Mus musculus Bax – Apoptosis regulator BAX (entries 1 to 181 of 363)

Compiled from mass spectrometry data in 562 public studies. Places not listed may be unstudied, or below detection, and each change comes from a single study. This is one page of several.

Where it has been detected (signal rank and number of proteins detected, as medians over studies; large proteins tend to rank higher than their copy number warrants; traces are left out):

* activated CD4+ T cells	no. 340 of 4600 (2 studies, 300 to 380)
* calvarial osteoblasts	no. 360 of 4800 (1 study)
* hepatoma cells	no. 500 of 8600 (1 study)
* activated T cells	no. 270 of 2300 (1 study)
* pluripotent stem cells	no. 490 of 7000 (1 study)
* IMG microglial cells	no. 530 of 7700 (2 studies, 370 to 680)
* γδT17 cells	no. 480 of 6100 (1 study)
* CGR8 cells	no. 510 of 6000 (1 study)
* mast cells	no. 570 of 6600 (1 study)
* liver-recruited macrophages	no. 490 of 4600 (1 study)
* BV-2 cells	no. 570 of 6100 (4 studies, 240 to 1300)
* cultured microglia	no. 650 of 7000 (1 study)
* Th2 cells	no. 660 of 7200 (2 studies, 570 to 760)
* embryonic cerebral cortex	no. 620 of 6200 (2 studies, 570 to 680)
* pancreatic cancer organoids	no. 600 of 5100 (1 study)
* RAW264.7 cells	no. 630 of 4900 (5 studies, 55 to 880)
* spinal cord macrophages	no. 830 of 8400 (1 study)
* cortical cultures	no. 490 of 2700 (2 studies, 310 to 670)
* alveolar macrophages	no. 610 of 4000 (1 study)
* C2C12 myotubes	no. 620 of 3700 (4 studies, 140 to 850)
* bEnd.3 cells	no. 750 of 5300 (2 studies, 450 to 1000)
* NCU10K cells	no. 630 of 3600 (1 study)
* AML12 cells	no. 720 of 4100 (3 studies, 580 to 800)
* Th17 cells	no. 630 of 3100 (1 study)
* hematopoietic progenitor cells	no. 920 of 6600 (1 study)
* CD8+ T cells	no. 920 of 6500 (15 studies, middle half 600 to 1200)
* tenocytes	no. 920 of 6200 (1 study)
* cancer-associated fibroblasts	no. 860 of 5500 (1 study)
* pericytes	no. 840 of 5000 (1 study)
* cytotoxic T cells	no. 970 of 6600 (5 studies, 670 to 1300)
* peritoneal macrophages	no. 990 of 6800 (1 study)
* mini-oocytes	no. 940 of 6000 (1 study)
* activated B cells	no. 1100 of 7800 (2 studies, 990 to 1200)
* primary myoblasts	no. 910 of 5000 (2 studies, 170 to 1600)
* Hepa 1-6 cells	no. 1000 of 6100 (2 studies, 620 to 1400)
* BMA3.1A7 cells	no. 970 of 5500 (1 study)
* pancreatic cancer cells	no. 1100 of 7100 (1 study)
* splenic red pulp macrophages	no. 1000 of 6400 (1 study)
* immortalized bone marrow-derived macrophages	no. 880 of 4400 (5 studies, 470 to 1700)
* embryonic stem cells	no. 940 of 5000 (25 studies, middle half 700 to 1300)
* hippocampal neurons	no. 1100 of 7300 (2 studies, 1000 to 1200)
* bone marrow-derived macrophages (Mus musculus with Mycobacterium avium)	no. 620 of 2100 (1 study)
* intestine	no. 1200 of 7800 (2 studies, 860 to 1500)
* cortical cultures (Mus musculus with Human alphaherpesvirus 1)	no. 870 of 4100 (1 study)
* Hoxb8-derived neutrophils	no. 860 of 3900 (1 study)
* bone marrow-derived macrophages	no. 830 of 3600 (13 studies, middle half 510 to 1000)
* neural stem cells	no. 880 of 4000 (3 studies, 880 to 1600)
* immortalized macrophages	no. 820 of 3400 (2 studies, 570 to 1100)
* GT1-7 cells	no. 860 of 3700 (1 study)
* pre-B cells	no. 780 of 3000 (2 studies, 690 to 870)
* bone marrow inflammatory monocytes	no. 1200 of 6700 (1 study)
* activated splenocytes	no. 1100 of 5000 (1 study)
* Hoxb8-derived macrophages	no. 990 of 4300 (1 study)
* gonadal white adipocytes	no. 1300 of 7600 (1 study)
* neural progenitor cells	no. 1000 of 4600 (2 studies, 980 to 1100)
* TtT/GF cells	no. 680 of 2000 (1 study)
* muscle satellite cells	no. 800 of 2700 (1 study)
* AML cells	no. 1200 of 5600 (1 study)
* CD4+ T cells	no. 1300 of 6600 (8 studies, middle half 840 to 1900)
* anterior presomitic mesoderm	no. 1400 of 7500 (1 study)
* granulosa cells	no. 920 of 3200 (1 study)
* pulmonary artery smooth muscle cells	no. 770 of 2200 (1 study)
* preosteoclasts	no. 1200 of 5600 (1 study)
* spleen	no. 1300 of 6600 (11 studies, middle half 1100 to 1600)
* naive CD4+ T cells	no. 1000 of 3800 (3 studies, 310 to 1600)
* C2C12 cells	no. 1300 of 6100 (2 studies, 980 to 1600)
* lung adenocarcinoma cells	no. 1300 of 5500 (1 study)
* cortical neurons	no. 1200 of 5200 (8 studies, middle half 1100 to 1800)
* gastruloids	no. 1200 of 5000 (1 study)
* primary hepatocytes	no. 1200 of 4900 (2 studies, 970 to 1400)
* Hoxb8 progenitor cells	no. 1200 of 4800 (1 study)
* CT26 cells	no. 790 of 2100 (1 study)
* thymus	no. 1500 of 7800 (3 studies, 1300 to 4200)
* posterior presomitic mesoderm	no. 1500 of 7400 (1 study)
* microglia	no. 1400 of 6100 (8 studies, middle half 980 to 2300)
* femur	no. 1400 of 6200 (1 study)
* neuroblastoma tumor	no. 1600 of 8200 (2 studies, 800 to 2400)
* somites	no. 1500 of 7500 (1 study)
* Pfa1 cells	no. 1100 of 4100 (1 study)
* cortical astrocytes	no. 1100 of 3900 (2 studies, 490 to 1700)
* NIH-3T3 cells	no. 1200 of 4900 (7 studies, 570 to 2900)
* cardiac outflow tract	no. 1400 of 6200 (1 study)
* neocortex	no. 1300 of 5100 (1 study)
* reprogrammed hepatocytes	no. 1100 of 3800 (1 study)
* muscle stem cells	no. 1400 of 5900 (2 studies, 1000 to 1800)
* T-cell blasts	no. 1200 of 4100 (1 study)
* pelvis	no. 1400 of 6100 (1 study)
* bone marrow-derived dendritic cells	no. 1000 of 2900 (2 studies, 820 to 1200)
* forearm bone	no. 1500 of 6400 (1 study)
* intestinal organoids	no. 1300 of 4600 (3 studies, 1200 to 1400)
* MutuDC cells	no. 1500 of 6400 (1 study)
* lymph node T cells	no. 1600 of 7000 (1 study)
* large intestine	no. 1600 of 7300 (1 study)
* natural killer cells	no. 1300 of 4600 (1 study)
* naive CD8+ T cells	no. 1300 of 4700 (2 studies, 890 to 1700)
* cortical neurons (Mus musculus with West Nile virus)	no. 1300 of 4800 (1 study)
* embryonic fibroblasts	no. 1300 of 5000 (25 studies, middle half 1100 to 1700)
* Y1 cells	no. 1100 of 3400 (1 study)
* Neuro-2a cells	no. 1400 of 5200 (4 studies, 680 to 2900)
* J774A.1 cells	no. 1500 of 5900 (1 study)
* N9 microglia	no. 1600 of 6300 (1 study)
* lens fiber cells	no. 950 of 2300 (1 study)
* monocytic MDSCs	no. 850 of 1900 (1 study)
* peritoneal mast cells	no. 1400 of 4700 (1 study)
* bone marrow	no. 1700 of 7600 (2 studies, 1600 to 1900)
* blood myeloid cells	no. 1600 of 6000 (1 study)
* skin fibroblasts	no. 1500 of 5400 (1 study)
* osteoclasts	no. 1200 of 3400 (1 study)
* peritoneal exudate cells	no. 1400 of 4700 (1 study)
* spermatocytes	no. 1700 of 7000 (1 study)
* oocytes	no. 1400 of 4700 (2 studies, 650 to 2200)
* Ba/F3 cells	no. 1500 of 4900 (3 studies, 1300 to 1800)
* stomach	no. 1800 of 7700 (3 studies, 1600 to 1900)
* T cells	no. 1500 of 5100 (4 studies, 660 to 2800)
* prostate	no. 1200 of 3100 (2 studies, 1100 to 1300)
* mammary tumor cells	no. 1100 of 2800 (2 studies, 490 to 1800)
* astrocytes	no. 1800 of 6800 (2 studies, 280 to 3300)
* lung tumor	no. 1500 of 5000 (2 studies, 970 to 2100)
* sciatic nerve	no. 1700 of 6400 (5 studies, 1300 to 3100)
* soleus muscle	no. 1500 of 4500 (4 studies, 1200 to 2000)
* dentate gyrus	no. 1300 of 3800 (2 studies, 1200 to 1500)
* LM3 cells	no. 1700 of 5800 (1 study)
* skin	no. 1600 of 5500 (2 studies, 1300 to 1900)
* thoracic aorta	no. 2000 of 7900 (1 study)
* cortical GFP-negative cells	no. 1400 of 3900 (2 studies, 1100 to 1600)
* pancreatic epithelial cells	no. 1600 of 5400 (1 study)
* lung	no. 1700 of 6000 (14 studies, middle half 1300 to 2100)
* lung tumor-derived cells	no. 960 of 1800 (1 study)
* calvaria	no. 1500 of 4600 (1 study)
* paw skin	no. 1900 of 6900 (2 studies, 1700 to 2000)
* CLU177 cells	no. 1500 of 4100 (1 study)
* brain endothelial cells	no. 1700 of 5500 (3 studies, 1700 to 1900)
* intestinal epithelial cells	no. 2000 of 7300 (1 study)
* pancreatic islets	no. 1800 of 5900 (5 studies, 1100 to 2300)
* jejunum	no. 1700 of 5400 (3 studies, 1200 to 1900)
* MPC3 cells	no. 1200 of 2500 (1 study)
* C2C12 myoblasts	no. 990 of 1700 (1 study)
* 3T3-L1 adipocytes	no. 1300 of 3000 (1 study)
* bone marrow-derived dendritic cells (Mus musculus with Murine coronavirus)	no. 1200 of 2600 (1 study)
* iKras PDAC cells	no. 1700 of 5100 (1 study)
* gonadal adipose tissue	no. 2000 of 6400 (1 study)
* hepatocytes	no. 1800 of 5300 (4 studies, 570 to 4000)
* pancreas	no. 2000 of 7000 (3 studies, 1700 to 2100)
* cortex	no. 2000 of 6700 (1 study)
* small cell lung cancer cells	no. 1900 of 5700 (1 study)
* spleen B cells	no. 1900 of 5900 (2 studies, 1600 to 2200)
* small intestine	no. 1900 of 6000 (2 studies, 990 to 2900)
* head	no. 1900 of 5800 (1 study)
* gastrocnemius muscle	no. 1600 of 4100 (3 studies, 1100 to 2400)
* preCFU-E bone marrow progenitors	no. 1700 of 4400 (1 study)
* reticulocytes	no. 1100 of 1900 (1 study)
* cecal submucosal edema	no. 1200 of 2100 (1 study)
* retinal progenitor cells	no. 1800 of 4700 (1 study)
* preMegE bone marrow progenitors	no. 1700 of 4200 (1 study)
* spleen T cells	no. 1500 of 3300 (1 study)
* embryo	no. 2000 of 5700 (1 study)
* glomerulus	no. 2100 of 6100 (3 studies, 1500 to 2400)
* bone marrow pro/pre-B cells	no. 1700 of 4200 (1 study)
* MEF cells	no. 1900 of 5100 (1 study)
* distal colon	no. 2100 of 6000 (1 study)
* ileum	no. 2100 of 6100 (1 study)
* proximal colon	no. 2100 of 5900 (1 study)
* induced regulatory T cells	no. 1700 of 3800 (1 study)
* Pfa1 embryonic fibroblasts	no. 1400 of 2800 (1 study)
* small intestine epithelium	no. 1800 of 4200 (2 studies, 1700 to 1800)
* fibroblasts	no. 2200 of 6400 (2 studies, 2100 to 2300)
* marginal zone B cells	no. 1900 of 4900 (1 study)
* splenic marginal zone B cells	no. 1900 of 4900 (1 study)
* cortico-hippocampal neurons	no. 1700 of 3800 (1 study)
* glomeruli	no. 2700 of 9700 (1 study)
* blood progenitor cells	no. 2500 of 8300 (1 study)
* lymph node fibroblastic reticular cells	no. 1500 of 2800 (1 study)
* lung neutrophils	no. 1800 of 4000 (2 studies, 1200 to 2400)
* bone marrow monocytes	no. 1800 of 4100 (1 study)
* tail tendon	no. 1400 of 2300 (1 study)
* abscess interface (Mus musculus with Staphylococcus aureus)	no. 1300 of 2200 (1 study)
* B16 cells	no. 2100 of 5600 (1 study)
* MIN6 cells	no. 2600 of 8300 (1 study)
* retina	no. 2200 of 5900 (6 studies, 1300 to 4700)
* bone marrow neutrophils	no. 1800 of 4000 (3 studies, 1800 to 2100)
* blastocyst	no. 1900 of 4400 (3 studies, 190 to 2000)